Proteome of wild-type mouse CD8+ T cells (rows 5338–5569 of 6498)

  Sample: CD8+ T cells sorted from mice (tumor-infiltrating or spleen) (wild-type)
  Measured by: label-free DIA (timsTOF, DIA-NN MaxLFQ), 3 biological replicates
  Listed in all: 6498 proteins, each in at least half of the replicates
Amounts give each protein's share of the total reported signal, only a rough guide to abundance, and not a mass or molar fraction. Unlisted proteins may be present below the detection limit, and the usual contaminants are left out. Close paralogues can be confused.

rank,gene name,accession,protein,abundance (ppm)
5338,Zfp36,P22893,mRNA decay activator protein ZFP36,12
5339,Ptar1,A0A494B9V8,Protein prenyltransferase alpha subunit repeat containing 1,12
5340,Il17ra,Q60943,Interleukin-17 receptor A,12
5341,Myh10,Q61879,Myosin-10,12
5342,P4ha1,Q60715,Prolyl 4-hydroxylase subunit alpha-1,12
5343,Pms1,Q8K119,"PMS1 homolog 1, mismatch repair system component",12
5344,Sytl2,Q99N50,Synaptotagmin-like protein 2,12
5345,Phf21a,Q6ZPK0,PHD finger protein 21A,12
5346,Cenpi,Q8K1K4,Centromere protein I,12
5347,Abhd17a,Q99JW1,Alpha/beta hydrolase domain-containing protein 17A,12
5348,Pms2,P54279,Mismatch repair endonuclease PMS2,12
5349,Galnt12,Q8BGT9,Polypeptide N-acetylgalactosaminyltransferase 12,12
5350,Nagpa,Q8BJ48,N-acetylglucosamine-1-phosphodiester alpha-N-acetylglucosaminidase,12
5351,Cep128,Q8BI22,Centrosomal protein of 128 kDa,12
5352,Bsdc1,Q80Y55,BSD domain-containing protein 1,12
5353,Aim2,Q91VJ1,Interferon-inducible protein AIM2,12
5354,Trim27,Q62158,Zinc finger protein RFP,12
5355,Nek3,Q9R0A5,Serine/threonine-protein kinase Nek3,12
5356,Pecr,Q99MZ7,Peroxisomal trans-2-enoyl-CoA reductase,12
5357,N4bp2l1,Q3V2Q8,NEDD4-binding protein 2-like 1,12
5358,S1pr4,Q9Z0L1,Sphingosine 1-phosphate receptor 4,12
5359,Mrpl28,Q9D1B9,Large ribosomal subunit protein bL28m,12
5360,Inpp4a,Q9EPW0,Inositol polyphosphate-4-phosphatase type I A,12
5361,Mthfsd,Q3URQ7,Methenyltetrahydrofolate synthase domain-containing protein,12
5362,Prr12,E9PYL2,Proline-rich protein 12,12
5363,Arg1,Q61176,Arginase-1,12
5364,Relch,Q148V7,RAB11-binding protein RELCH,12
5365,Fmo5,P97872,Flavin-containing monooxygenase 5,12
5366,Wdr45,Q91VM3,WD repeat domain phosphoinositide-interacting protein 4,12
5367,Mkln1,O89050,Muskelin,12
5368,Cltb,Q6IRU5,Clathrin light chain B,12
5369,Map1lc3b,Q9CQV6,Microtubule-associated protein 1 light chain 3 beta,12
5370,Ckap4,Q8BMK4,Cytoskeleton-associated protein 4,12
5371,Pi4k2a,Q2TBE6,Phosphatidylinositol 4-kinase type 2-alpha,12
5372,Rufy2,Q8R4C2,RUN and FYVE domain-containing protein 2,12
5373,Cdkn2aipnl,Q9D211,CDKN2AIP N-terminal-like protein,12
5374,Parp12,Q8BZ20,Protein mono-ADP-ribosyltransferase PARP12,12
5375,Cavin1,O54724,Caveolae-associated protein 1,12
5376,Ilrun,Q3TT38,Protein ILRUN,12
5377,Epg5,Q80TA9,Ectopic P granules protein 5 homolog,12
5378,Bloc1s3,Q5U5M8,Biogenesis of lysosome-related organelles complex 1 subunit 3,12
5379,Jmjd1c,Q69ZK6,Probable JmjC domain-containing histone demethylation protein 2C,12
5380,Cox20,Q9D7J4,"Cytochrome c oxidase assembly protein COX20, mitochondrial",12
5381,Znf687,Q9D2D7,Zinc finger protein 687,12
5382,Serpina1b,P22599,Alpha-1-antitrypsin 1-2,12
5383,Ralb,Q9JIW9,Ras-related protein Ral-B,12
5384,Rlim,Q9WTV7,E3 ubiquitin-protein ligase RLIM,12
5385,Q91WE4,Q91WE4,UPF0729 protein C18orf32 homolog,12
5386,Resf1,Q5DTW7,Retroelement silencing factor 1,12
5387,Tmem186,Q9CR76,Transmembrane protein 186,12
5388,Ccdc174,Q3U155,Coiled-coil domain-containing protein 174,12
5389,Dpcd,Q8BPA8,Protein DPCD,12
5390,Prorp,Q8JZY4,Mitochondrial ribonuclease P catalytic subunit,12
5391,Tsen2,Q6P7W5,tRNA-splicing endonuclease subunit Sen2,12
5392,Il6ra,P22272,Interleukin-6 receptor subunit alpha,12
5393,Med18,Q9CZ82,Mediator of RNA polymerase II transcription subunit 18,12
5394,Senp6,Q6P7W0,Sentrin-specific protease 6,12
5395,Mtfr1,Q99MB2,Mitochondrial fission regulator 1,12
5396,Prag1,Q571I4,Inactive tyrosine-protein kinase PRAG1,12
5397,Cd69,P37217,Early activation antigen CD69,12
5398,Coq7,P97478,"NADPH-dependent 3-demethoxyubiquinone 3-hydroxylase, mitochondrial",12
5399,Fcf1,Q9CTH6,rRNA-processing protein FCF1 homolog,12
5400,Pdlim7,Q3TJD7,PDZ and LIM domain protein 7,12
5401,Cdc27,A2A6Q5,Cell division cycle protein 27 homolog,12
5402,Cdk5rap2,Q8K389,CDK5 regulatory subunit-associated protein 2,12
5403,Nckap1,P28660,Nck-associated protein 1,12
5404,Mtrfr,Q80VP5,Mitochondrial translation release factor in rescue,12
5405,Pisd,Q8BSF4,"Phosphatidylserine decarboxylase proenzyme, mitochondrial",12
5406,Zmat3,O54836,Zinc finger matrin-type protein 3,12
5407,Galnt10,Q6P9S7,Polypeptide N-acetylgalactosaminyltransferase 10,12
5408,St6gal1,Q64685,"Beta-galactoside alpha-2,6-sialyltransferase 1",12
5409,Q8C708,Q8C708,Transmembrane protein C16orf54 homolog,12
5410,Rnf146,Q9CZW6,E3 ubiquitin-protein ligase RNF146,12
5411,Tmem68,Q9D850,DGAT1/2-independent enzyme synthesizing storage lipids,12
5412,Fas,P25446,Tumor necrosis factor receptor superfamily member 6,12
5413,Hspa1l,P16627,Heat shock 70 kDa protein 1-like,12
5414,Serhl,Q9EPB5,Serine hydrolase-like protein,12
5415,Tcf12,Q61286,Transcription factor 12,12
5416,Nlrc5,C3VPR6,Protein NLRC5,12
5417,Jund,P15066,Transcription factor JunD,12
5418,Dennd11,Q3UHG7,DENN domain-containing protein 11,12
5419,Azi2,Q9QYP6,5-azacytidine-induced protein 2,12
5420,Slc25a19,Q9DAM5,Mitochondrial thiamine pyrophosphate carrier,12
5421,Slc7a1,Q09143,High affinity cationic amino acid transporter 1,12
5422,Mtg1,Q8R2R6,Mitochondrial ribosome-associated GTPase 1,12
5423,Aebp2,Q9Z248,Zinc finger protein AEBP2,12
5424,Commd4,Q9CQ02,COMM domain-containing protein 4,12
5425,Tigd2,Q0VBL1,Tigger transposable element-derived protein 2,12
5426,Wdr59,Q8C0M0,GATOR2 complex protein WDR59,12
5427,Ap5z1,Q3U829,AP-5 complex subunit zeta-1,12
5428,Pfn2,Q9JJV2,Profilin-2,12
5429,Rgcc,Q9DBX1,Regulator of cell cycle RGCC,12
5430,Ncapd3,Q6ZQK0,Condensin-2 complex subunit D3,12
5431,Lmtk2,Q3TYD6,Serine/threonine-protein kinase LMTK2,12
5432,Gid8,Q9D7M1,Glucose-induced degradation protein 8 homolog,12
5433,Ice1,E9Q286,Little elongation complex subunit 1,12
5434,Crebrf,Q8CDG5,CREB3 regulatory factor,12
5435,Hcfc2,Q9D968,Host cell factor 2,12
5436,Rfx3,P48381,Transcription factor RFX3,12
5437,Kctd10,Q922M3,BTB/POZ domain-containing adapter for CUL3-mediated RhoA degradation protein 3,12
5438,Dnajc30,P59041,"DnaJ homolog subfamily C member 30, mitochondrial",12
5439,Irgq,Q8VIM9,Immunity-related GTPase family Q protein,12
5440,Pou2f2,Q00196,"POU domain, class 2, transcription factor 2",12
5441,Tprn,A2AI08,Taperin,12
5442,Lxn,P70202,Latexin,12
5443,Derl2,Q8BNI4,Derlin-2,12
5444,Ssbp2,Q9CYZ8,Single-stranded DNA-binding protein 2,12
5445,Mid1,O70583,E3 ubiquitin-protein ligase Midline-1,12
5446,Csnk1g1,Q8BTH8,Casein kinase I isoform gamma-1,12
5447,Ppp1r13b,Q62415,Apoptosis-stimulating of p53 protein 1,12
5448,Trip4,Q9QXN3,Activating signal cointegrator 1,12
5449,Pcmtd2,Q8BHD8,Protein-L-isoaspartate O-methyltransferase domain-containing protein 2,12
5450,Ip6k1,Q6PD10,Inositol hexakisphosphate kinase 1,12
5451,Hspa13,Q8BM72,Heat shock 70 kDa protein 13,12
5452,Hacl1,Q9QXE0,2-hydroxyacyl-CoA lyase 1,12
5453,Bltp3b,A2RSJ4,Bridge-like lipid transfer protein family member 3B,12
5454,Micall1,Q8BGT6,MICAL-like protein 1,11
5455,Mtm1,Q9Z2C5,Myotubularin,11
5456,Card6,E9PWH2,"Caspase recruitment domain family, member 6",11
5457,Zmym4,A2A791,Zinc finger MYM-type protein 4,11
5458,Cers5,Q9D6K9,Ceramide synthase 5,11
5459,Spata2l,Q8BNN1,Spermatogenesis-associated protein 2-like protein,11
5460,Tgfbrap1,Q3UR70,Transforming growth factor-beta receptor-associated protein 1,11
5461,Skap2,Q3UND0,Src kinase-associated phosphoprotein 2,11
5462,Foxk2,Q3UCQ1,Forkhead box protein K2,11
5463,Ctsh,P49935,Pro-cathepsin H,11
5464,Piwil2,Q8CDG1,Piwi-like protein 2,11
5465,Knop1,Q9Z2Q2,Lysine-rich nucleolar protein 1,11
5466,Sumf1,Q8R0F3,Formylglycine-generating enzyme,11
5467,Haus3,Q8QZX2,HAUS augmin-like complex subunit 3,11
5468,Esco1,Q69Z69,N-acetyltransferase ESCO1,11
5469,Arhgap12,Q8C0D4,Rho GTPase-activating protein 12,11
5470,Tbc1d25,A1A5B6,TBC1 domain family member 25,11
5471,Ferry3,Q91YN0,FERRY endosomal RAB5 effector complex subunit 3,11
5472,Snap47,Q8R570,Synaptosomal-associated protein 47,11
5473,Dnmbp,Q6TXD4,Dynamin-binding protein,11
5474,Camsap1,A2AHC3,Calmodulin-regulated spectrin-associated protein 1,11
5475,Fam210b,Q9D8B6,"Protein FAM210B, mitochondrial",11
5476,Kmt5b,Q3U8K7,Histone-lysine N-methyltransferase KMT5B,11
5477,Nktr,P30415,NK-tumor recognition protein,11
5478,Patj,Q63ZW7,InaD-like protein,11
5479,Crmp1,P97427,Dihydropyrimidinase-related protein 1,11
5480,Akip1,Q9JJR5,A-kinase-interacting protein 1,11
5481,Znf318,Q99PP2,Zinc finger protein 318,11
5482,Haus4,Q8BFT2,HAUS augmin-like complex subunit 4,11
5483,Stard10,Q9JMD3,START domain-containing protein 10,11
5484,Dicer1,Q8R418,Endoribonuclease Dicer,11
5485,Mon1b,Q8BMQ8,Vacuolar fusion protein MON1 homolog B,11
5486,Gpn3,Q9D3W4,GPN-loop GTPase 3,11
5487,Slc29a3,Q99P65,Equilibrative nucleoside transporter 3,11
5488,Eppk1,Q8R0W0,Epiplakin,11
5489,Arl4c,P61208,ADP-ribosylation factor-like protein 4C,11
5490,Tpcn1,Q9EQJ0,Two pore calcium channel protein 1,11
5491,Dgcr8,Q9EQM6,Microprocessor complex subunit DGCR8,11
5492,B3galt4,Q9Z0F0,"Beta-1,3-galactosyltransferase 4",11
5493,Acd,Q5EE38,Adrenocortical dysplasia protein,11
5494,Abcc4,E9Q236,ATP-binding cassette sub-family C member 4,11
5495,Pc,Q05920,"Pyruvate carboxylase, mitochondrial",11
5496,Zfpm1,O35615,Zinc finger protein ZFPM1,11
5497,Pcgf1,Q8R023,Polycomb group RING finger protein 1,11
5498,Rbm12b2,Q66JV4,RNA-binding protein 12B-B,11
5499,Scrn3,Q3TMH2,Secernin-3,11
5500,Phka2,Q8BWJ3,"Phosphorylase b kinase regulatory subunit alpha, liver isoform",11
5501,Filip1l,Q6P6L0,Filamin A-interacting protein 1-like,11
5502,Dnah6,E9Q0B6,"Dynein, axonemal, heavy chain 6",11
5503,Rab43,Q8CG50,Ras-related protein Rab-43,11
5504,Polg,P54099,DNA polymerase subunit gamma-1,11
5505,Zfp180,Q6NZI9,Zinc finger protein 180,11
5506,Tmem223,Q9CQE2,Transmembrane protein 223,11
5507,Coq4,Q8BGB8,"Ubiquinone biosynthesis protein COQ4 homolog, mitochondrial",11
5508,Ift25,Q9D6H2,Intraflagellar transport protein 25 homolog,11
5509,Lgals7,O54974,Galectin-7,11
5510,Nckap5l,Q6GQX2,Nck-associated protein 5-like,11
5511,Taf4b,G5E8Z2,Transcription initiation factor TFIID subunit 4B,11
5512,Sclt1,G5E861,Sodium channel and clathrin linker 1,11
5513,Il4r,P16382,Interleukin-4 receptor subunit alpha,11
5514,Bloc1s4,Q8VED2,Biogenesis of lysosome-related organelles complex 1 subunit 4,11
5515,Depdc5,P61460,GATOR1 complex protein DEPDC5,11
5516,Colgalt1,Q8K297,Procollagen galactosyltransferase 1,11
5517,Pnpla7,A2AJ88,Patatin-like phospholipase domain-containing protein 7,11
5518,Atxn1,P54254,Ataxin-1,11
5519,Reep4,Q8K072,Receptor expression-enhancing protein 4,11
5520,Btbd9,Q8C726,BTB/POZ domain-containing protein 9,11
5521,Hps1,O08983,BLOC-3 complex member HPS1,11
5522,Kat14,Q8CID0,Cysteine-rich protein 2-binding protein,11
5523,Traf7,Q922B6,E3 ubiquitin-protein ligase TRAF7,11
5524,Ccdc117,Q6PB51,Coiled-coil domain-containing protein 117,11
5525,Wdr83,Q9DAJ4,WD repeat domain-containing protein 83,11
5526,Rad1,Q9QWZ1,Cell cycle checkpoint protein RAD1,11
5527,Llgl1,Q80Y17,Lethal(2) giant larvae protein homolog 1,11
5528,Zmat1,Q3V0C1,Zinc finger matrin-type protein 1,11
5529,Als2,Q920R0,Alsin,11
5530,Cep95,Q8BVV7,Centrosomal protein of 95 kDa,11
5531,Erich1,E9PY43,Glutamate rich 1,11
5532,Zbtb14,Q08376,Zinc finger and BTB domain-containing protein 14,11
5533,Mindy2,Q6PDI6,Ubiquitin carboxyl-terminal hydrolase MINDY-2,11
5534,Slc9a7,Q8BLV3,Sodium/hydrogen exchanger 7,11
5535,Uba1y,P31254,Ubiquitin-like modifier-activating enzyme 1 Y,11
5536,Q149G0,Q149G0,UPF0561 protein C2orf68 homolog,11
5537,Rnf25,Q9QZR0,E3 ubiquitin-protein ligase RNF25,11
5538,Gmcl1,Q920G9,Germ cell-less protein-like 1,11
5539,Dennd1b,Q3U1T9,DENN domain-containing protein 1B,11
5540,C3,P01027,Complement C3,11
5541,Ncaph,Q8C156,Condensin complex subunit 2,11
5542,Mink1,Q9JM52,Misshapen-like kinase 1,11
5543,Pitpnm2,Q6ZPQ6,Membrane-associated phosphatidylinositol transfer protein 2,11
5544,Mus81,Q91ZJ0,Structure-specific endonuclease subunit MUS81,11
5545,Katna1,Q9WV86,Katanin p60 ATPase-containing subunit A1,11
5546,Chtf18,Q8BIW9,Chromosome transmission fidelity protein 18 homolog,11
5547,Med19,Q8C1S0,Mediator of RNA polymerase II transcription subunit 19,11
5548,Mysm1,Q69Z66,Deubiquitinase MYSM1,11
5549,Pank3,Q8R2W9,Pantothenate kinase 3,11
5550,Cep68,Q8C0D9,Centrosomal protein of 68 kDa,11
5551,Scai,Q8C8N2,Protein SCAI,11
5552,Slc30a6,Q8BJM5,Zinc transporter 6,11
5553,Epc2,Q8C0I4,Enhancer of polycomb homolog 2,11
5554,Mbp,P04370,Myelin basic protein,11
5555,Nthl1,O35980,Endonuclease III-like protein 1,11
5556,Mapk7,Q9WVS8,Mitogen-activated protein kinase 7,11
5557,Kxd1,Q80XH1,KxDL motif-containing protein 1,11
5558,Gorasp1,Q91X51,Golgi reassembly-stacking protein 1,11
5559,Ei24,Q61070,Etoposide-induced protein 2.4,11
5560,Afg3l1,Q920A7,Mitochondrial inner membrane m-AAA protease component AFG3L1,11
5561,Dhps,Q3TXU5,Deoxyhypusine synthase,11
5562,Kiaa0319l,Q8K135,Dyslexia-associated protein KIAA0319-like protein,11
5563,Nfkbie,O54910,NF-kappa-B inhibitor epsilon,11
5564,Exoc6b,A6H5Z3,Exocyst complex component 6B,11
5565,Trim32,Q8CH72,E3 ubiquitin-protein ligase TRIM32,11
5566,Atxn7l3,A2AWT3,Ataxin-7-like protein 3,11
5567,Os9,Q8K2C7,Protein OS-9,11
5568,Fchsd2,Q3USJ8,F-BAR and double SH3 domains protein 2,11
5569,Aasdhppt,Q9CQF6,L-aminoadipate-semialdehyde dehydrogenase-phosphopantetheinyl transferase,11